**TG 56:1**

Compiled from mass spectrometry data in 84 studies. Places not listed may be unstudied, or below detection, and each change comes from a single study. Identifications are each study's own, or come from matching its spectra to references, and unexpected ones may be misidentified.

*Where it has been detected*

- blood plasma (Homo sapiens): 13 studies
- blood serum (Homo sapiens): 6 studies
- blood plasma (Mus musculus): 6 studies
- liver (Mus musculus): 5 studies
- feces (Homo sapiens): 4 studies
- blood plasma (Rattus norvegicus): 4 studies
- sciatic nerve (Mus musculus): 3 studies
- subcutaneous adipose tissue (Homo sapiens): 2 studies
- Huh-7 Lok cells (Homo sapiens): 2 studies
- cecal contents (Mus musculus): 2 studies
- peritoneal macrophages (Mus musculus): 2 studies
- bone marrow-derived macrophages (Mus musculus): 2 studies
- cerebral cortex (Mus musculus): 2 studies
- lung airways (Mus musculus): 2 studies
- liver (Rattus norvegicus): 2 studies
- feces (microbial community with Homo sapiens): 2 studies
- eggs (Aedes albopictus): 1 study
- blood plasma (Bos taurus): 1 study
- uterine flush (Bos taurus): 1 study
- duodenum (Canis lupus familiaris): 1 study
- ileum (Canis lupus familiaris): 1 study
- head (Drosophila melanogaster): 1 study
- MDA-MB-468 cells (Homo sapiens): 1 study
- visceral adipose tissue (Homo sapiens): 1 study
- adipocytes (Homo sapiens): 1 study
- urine (Homo sapiens): 1 study
- Huh7 cells (Homo sapiens): 1 study
- GSC 8-11 cells (Homo sapiens): 1 study
- pancreatic cyst fluid (Homo sapiens): 1 study
- skeletal muscle (Homo sapiens): 1 study
- muscle (Homo sapiens): 1 study
- K562 cells (Homo sapiens): 1 study
- BT-549 cells (Homo sapiens): 1 study
- prostate (Homo sapiens): 1 study
- 22Rv1 cells (Homo sapiens): 1 study
- BE(2) cells (Homo sapiens): 1 study
- CHLA-122 cells (Homo sapiens): 1 study
- CHLA-15 cells (Homo sapiens): 1 study
- HCT116 cells (Homo sapiens): 1 study
- intestinal lumen (Homo sapiens): 1 study
- stool (Homo sapiens): 1 study
- HEK293T cells (Homo sapiens): 1 study
- thyroid (Homo sapiens): 1 study
- Hep3B cells (Homo sapiens): 1 study
- A549 cells (Homo sapiens): 1 study
- juvenile whole animal (Metacarcinus magister): 1 study
- proximal small intestine (Mus musculus): 1 study
- distal small intestine (Mus musculus): 1 study
- gastric antrum (Mus musculus): 1 study
- gastric corpus (Mus musculus): 1 study
- dorsal root ganglion (Mus musculus): 1 study
- epididymal adipose tissue (Mus musculus): 1 study
- skeletal muscle (Mus musculus): 1 study
- kidney (Mus musculus): 1 study
- blood serum (Mus musculus): 1 study
- blood serum (Mus musculus with Toxoplasma gondii): 1 study
- heart (Mus musculus): 1 study
- inguinal adipose tissue (Mus musculus): 1 study
- perigonadal adipose tissue (Mus musculus): 1 study
- MC38 tumor (Mus musculus): 1 study
- visceral adipose tissue (Mus musculus): 1 study
- feces (Mus musculus): 1 study
- CD4+ T cells (Mus musculus): 1 study
- portal vein plasma (Mus musculus): 1 study
- supraspinatus muscle (Rattus norvegicus): 1 study
- distal colon (Rattus norvegicus): 1 study
- colon (Rattus norvegicus): 1 study
- intestinal neoplasm (Rattus norvegicus): 1 study
- blood serum (Rattus norvegicus): 1 study
- gastrocnemius muscle (Rattus norvegicus): 1 study
- heart (Rattus norvegicus): 1 study
- kidney (Rattus norvegicus): 1 study
- lung (Rattus norvegicus): 1 study

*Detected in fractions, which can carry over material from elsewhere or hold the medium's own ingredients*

- culture medium (Homo sapiens): 1 study
- gastric antrum, isolated glands (Mus musculus): 1 study
- gastric corpus, isolated glands (Mus musculus): 1 study

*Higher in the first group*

- blood plasma of healthy adults in a meal-challenge crossover study; 2 h after GLA-rich meal vs fasting baseline: 4.6-fold (n=22)
- blood plasma of healthy adults in a meal-challenge crossover study; 2 h after control fat meal vs fasting baseline: 5.5-fold (n=20)
- blood plasma of healthy adult volunteers; 2 h vs 0 h after a control-fat meal: 3.9-fold (n=20)
- blood plasma of healthy adult volunteers; 4 h vs 0 h after a control-fat meal: 2.9-fold (n=20)
- blood plasma of healthy adult volunteers; 2 h vs 0 h after a gamma-linolenic acid (borage oil) meal: 4.4-fold (n=22)
- blood plasma of healthy adult volunteers; 4 h vs 0 h after a gamma-linolenic acid (borage oil) meal: 3.4-fold (n=22)
- blood plasma of healthy adults; 2 h after control fat meal vs before the meal: 3-fold (n=20)
- blood plasma of healthy adults; 4 h after control fat meal vs before the meal: 2.3-fold (n=20)
- blood plasma of healthy adults; 2 h after GLA-rich borage oil meal vs before the meal: 2.8-fold (n=22)
- blood plasma of healthy adults; 4 h after GLA-rich borage oil meal vs before the meal: 2-fold (n=22)
- blood plasma of healthy adults; 2 h vs 0 h after control fat meal: 4.6-fold (n=20)
- blood plasma of healthy adults; 4 h vs 0 h after control fat meal: 3.4-fold (n=20)
- blood plasma of healthy adults; 2 h vs 0 h after gamma-linolenic acid fat meal: 4.5-fold (n=22)
- blood plasma of healthy adults; 4 h vs 0 h after gamma-linolenic acid fat meal: 3.2-fold (n=22)
- blood plasma of healthy adults; 2 h vs 0 h after a control fat meal: 11-fold (n=20)
- blood plasma of healthy adults; 4 h vs 0 h after a control fat meal: 6.4-fold (n=20)
- blood plasma of healthy adults; 2 h vs 0 h after a gamma-linolenic acid-rich fat meal: 8.7-fold (n=22)
- blood plasma of healthy adult volunteers; 4 h after GLA fat meal vs baseline: 2.2-fold (n=22)
- blood plasma of healthy adult volunteers; 2 h after control fat meal vs baseline: 3.8-fold (n=20)
- blood plasma of healthy adult volunteers; 4 h after control fat meal vs baseline: 2.8-fold (n=20)
- blood plasma of healthy adult humans; 2 h vs 0 h after control fat meal: 7.2-fold (n=20)
- blood plasma of healthy adult humans; 4 h vs 0 h after control fat meal: 4.6-fold (n=20)
- blood plasma of healthy adult humans; 2 h vs 0 h after gamma-linolenic acid fat meal: 6.2-fold (n=22)
- blood plasma of healthy adult humans; 4 h vs 0 h after gamma-linolenic acid fat meal: 4.5-fold (n=22)
- blood plasma of healthy adults; 2 h after control fat meal vs before the meal: 7.4-fold (n=20)
- blood plasma of healthy adults; 4 h after control fat meal vs before the meal: 5.1-fold (n=20)
- blood plasma of healthy adults; 2 h after GLA-rich borage oil meal vs before the meal: 6.8-fold (n=22)
- blood plasma of healthy adults; 4 h after GLA-rich borage oil meal vs before the meal: 4.7-fold (n=22)
- blood plasma of healthy adults; 4 h after control fat meal vs before the meal: 2.6-fold (n=20)
- blood plasma of healthy adults; 4 h after gamma-linolenic acid (borage oil) meal vs before the meal: 2.6-fold (n=22)
- blood plasma of rats fed a low-fat control diet; after meal vs before meal, control low-fat diet: 2.5-fold (n=10)
- blood plasma of rats fed a high-fat diet; after meal vs before meal, high-fat diet: 1.9-fold (n=10)
- blood plasma of rats fed a high-fat diet vs blood plasma of rats fed a low-fat control diet; high-fat diet vs low-fat control diet, before meal: 2.1-fold (n=10)
- serum of 250-day-old female mice; high fat diet vs control diet, in Chchd10 S55L mutant mice: 1.7-fold (n=6)
- human iPSC-derived brain organoids; PTEN and TP53 knockout vs wild type, both 1 month old: 3.9-fold (n=5)
- human iPSC-derived brain organoids; PTEN, TP53, CDKN2A and CDKN2B knockout vs wild type, both 1 month old: 2.2-fold (n=5)
- human iPSC-derived brain organoids; PTEN and TP53 knockout vs wild type, both 4 months old: 4.1-fold (n=5)
- human iPSC-derived brain organoids; PTEN, TP53, CDKN2A and CDKN2B knockout vs wild type, both 4 months old: 2.9-fold (n=5)
- human HCT 116 colon carcinoma cells; outer layer of 3D spheroid vs 2D monolayer: 5.8-fold (n=4)
- liver of adult male C57BL/6JRcc mice; high-fat diet vs control diet after lactation, control diet from mother and during lactation: 5.9-fold (n=3)
- prostate tissue from prostate cancer patients; prostate cancer vs adjacent benign tissue: 2.2-fold (n=48)
- sciatic nerve of mice; db/db diabetic vs db/m control: 2.2-fold (n=10)
- left supraspinatus muscle of rats; 60 days after rotator cuff tear vs before tear: 26-fold (n=5)

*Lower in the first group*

- plasma of obese postmenopausal breast cancer survivors on the Ornish diet weight-loss program; 1 month vs baseline on the Ornish diet: 1.8-fold (n=10)
- plasma of obese postmenopausal breast cancer survivors on the Ornish diet weight-loss program; 6 months vs baseline on the Ornish diet: 1.9-fold (n=10)
- blood plasma of male C57BL/6 mice; high-fat diet vs control diet, at 16 weeks: 2.4-fold (n=10)
- blood plasma of healthy adult volunteers; vegan diet vs omnivore diet, day 5: 2.7-fold (n=9)
- blood plasma of Ldlr-/- mice fed a high-fat diet enriched in trans unsaturated fatty acids; myriocin vs no myriocin, both on trans-unsaturated high-fat diet: 2.2-fold (n=10)
- serum of adult male and female Sprague-Dawley rats; repeated closed-head impacts vs sham, 4 h after: 2.3-fold (n=11)
- human BT-549 breast cancer cells; eleostearic acid (25 µM, 8 h) vs vehicle, both with non-targeting siRNA: 1.8-fold (n=3)
- human BT-549 breast cancer cells; eleostearic acid (25 µM, 8 h) vs vehicle, both with ACSL1 siRNA: 1.8-fold (n=3)
- dorsal root ganglia of male C57BL/6 mice; diet reversal to 10% fat vs continued high-fat diet, at 24 weeks: 2.1-fold (n=10)
- dorsal root ganglia of male C57BL/6 mice; diet reversal to 10% fat vs continued high-fat diet, both with streptozotocin, at 24 weeks: 2.2-fold (n=10)
- stool of healthy adult volunteers; exclusive enteral nutrition diet vs omnivore diet: 3.7-fold (n=10)